Caenorhabditis elegans CELE_K12H6.6 – TLC domain-containing protein [Q9N5G9]

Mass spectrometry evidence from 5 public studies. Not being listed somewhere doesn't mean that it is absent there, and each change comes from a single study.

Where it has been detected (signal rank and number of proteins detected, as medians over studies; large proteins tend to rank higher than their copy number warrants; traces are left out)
- whole organism — rank 2700 of 5300 (1 study)
- young adult — rank 3700 of 5400 (1 study)
- whole animal — rank 3900 of 6000 (1 study)

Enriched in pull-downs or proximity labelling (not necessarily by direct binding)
- SUTU-7::TurboID pull-down vs rab-3 promoter TurboID control pull-down, in streptavidin pull-downs from whole-worm lysates of Caenorhabditis elegans: 4.8-fold (n=3)
- SUTU-7::TurboID pull-down in maco-1 mutant vs SEC-61.B TurboID control, in streptavidin pull-downs of biotinylated proteins from whole L4/young adult Caenorhabditis elegans MP3 strain: 2.9-fold (n=3)